Iron-sulfur assembly protein 2 (isa2) in Schizosaccharomyces pombe [O43045]

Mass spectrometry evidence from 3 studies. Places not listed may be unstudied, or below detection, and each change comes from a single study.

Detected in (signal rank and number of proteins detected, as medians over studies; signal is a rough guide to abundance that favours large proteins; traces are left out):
* cultured cells [rank 1800 of 3000 (2 studies, 1300 to 2300)]

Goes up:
* phosphate-free medium for 4 h vs before starvation [Schizosaccharomyces pombe whole-cell lysates]: 1.3x
* phosphate-free medium for 8 h vs before starvation [Schizosaccharomyces pombe whole-cell lysates]: 1.6x
* phosphate-free medium for 12 h vs before starvation [Schizosaccharomyces pombe whole-cell lysates]: 1.7x
* phosphate-free medium for 24 h vs before starvation [Schizosaccharomyces pombe whole-cell lysates]: 1.8x